## rab7, RAB7, member RAS oncogene family, Danio rerio

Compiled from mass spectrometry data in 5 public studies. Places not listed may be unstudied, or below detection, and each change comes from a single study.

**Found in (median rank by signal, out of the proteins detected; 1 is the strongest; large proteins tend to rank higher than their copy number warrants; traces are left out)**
endothelial cells; rank 350 of 2000 (1 study)
atrium; rank 630 of 5300 (1 study)
embryo; rank 840 of 7700 (1 study)
ventricle; rank 680 of 5000 (1 study)
larval trunk; rank 1100 of 5700 (1 study)
liver; rank 2300 of 5200 (1 study)